## Kcnab1 Voltage-gated potassium channel subunit beta-1, Mus musculus

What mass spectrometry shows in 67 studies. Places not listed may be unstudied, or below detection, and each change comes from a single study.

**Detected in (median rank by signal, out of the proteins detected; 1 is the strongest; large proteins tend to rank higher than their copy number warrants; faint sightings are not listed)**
• thalamus — no. 2500 of 8800 (1 study)
• Th2 cells — no. 2700 of 7100 (1 study)
• Purkinje cells — no. 1700 of 2600 (1 study)
• hippocampus — no. 2700 of 6500 (13 studies, middle half 2400 to 3700)
• corpus callosum — no. 2400 of 5100 (2 studies, 1900 to 2900)
• prefrontal cortex — no. 2700 of 6200 (1 study)
• dorsal root ganglion — no. 3100 of 7900 (3 studies, 2700 to 4800)
• striatum — no. 2700 of 5700 (7 studies, 1600 to 3300)
• cerebellum — no. 3000 of 6600 (5 studies, 1100 to 3600)
• brain — no. 3500 of 6600 (19 studies, middle half 2800 to 4000)
• cerebral cortex — no. 3600 of 6600 (7 studies, 1700 to 3900)
• hypothalamus — no. 3500 of 6600 (2 studies, 3100 to 4000)
• sciatic nerve — no. 3700 of 7100 (2 studies, 2900 to 4500)
• dentate gyrus — no. 3200 of 4700 (1 study)
• nucleus accumbens — no. 3500 of 5400 (1 study)
• thoracic aorta — no. 5300 of 7900 (1 study)

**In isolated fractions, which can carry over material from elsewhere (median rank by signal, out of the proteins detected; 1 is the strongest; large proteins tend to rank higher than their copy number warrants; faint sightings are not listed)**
• striatum, synaptosomes — no. 1400 of 7800 (1 study)
• inferior colliculus, synaptosome-enriched P2 fraction — no. 1200 of 4700 (1 study)

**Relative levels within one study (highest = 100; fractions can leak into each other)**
• brain 100, liver 27, kidney 22
• dorsal spinal cord 100, dorsal root ganglion 28, sciatic nerve 6
• cerebellum 100, striatum 77, tectum 65, frontal cortex 64, down to olfactory bulb 43

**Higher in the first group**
• 4 weeks vs 1 week of age [brain of C57BL/6J mice]: 3.2-fold (n=9)

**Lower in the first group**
• CD3/CD28 stimulation for 48 h vs not stimulated, Foxk1 knockout [CD8+ T cells from wild-type mice]: 3.2-fold (n=4)
• spared nerve injury vs sham surgery, 14 days after [sciatic nerve of 4-week-old female mice]: 1.8-fold (n=5)
• spared nerve injury vs sham surgery, 14 days after [sciatic nerve of 4-week-old male mice]: 1.9-fold (n=6)

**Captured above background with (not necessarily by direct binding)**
• PSD95 intrabody-TurboID vs control TurboID, wild-type mice, 1 month [biotinylated proteins captured from hippocampal CA1 pyramidal neurons of mice]: 2.6-fold (n=4)
• PSD95 intrabody-TurboID vs control TurboID, AppNL-G-F mice, 1 month [biotinylated proteins captured from hippocampal CA1 pyramidal neurons of mice]: 2.9-fold (n=4)
• PSD95 intrabody-TurboID vs control TurboID, AppNL-G-F mice, 6 months [biotinylated proteins captured from hippocampal CA1 pyramidal neurons of mice]: 2.5-fold (n=4)
• PSD95-TurboID in stratum oriens vs control TurboID [biotinylated proteins captured from hippocampal CA1 of mice]: 2.8-fold (n=4); this study has 2 more such comparisons
• PSD-targeted TurboID vs no TurboID [streptavidin pull-downs from somatosensory cortex of Tlx3-Cre mice (layer 5 IT neurons)]: 2.3-fold (n=2)
• PSD-targeted TurboID vs cytoplasmic TurboID [streptavidin pull-downs from somatosensory cortex of Tlx3-Cre mice (layer 5 IT neurons)]: 3.6-fold (n=3)

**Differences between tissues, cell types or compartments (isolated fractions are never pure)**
• cerebellum vs frontal cortex [Mus musculus]: 1.5-fold higher (n=8)
• dorsal spinal cord vs dorsal root ganglia [Mus musculus]: 3.4-fold higher (n=6)
• kidney vs brain [Mus musculus]: 4.5-fold lower (n=2)
• liver vs brain [Mus musculus]: 3.7-fold lower (n=2)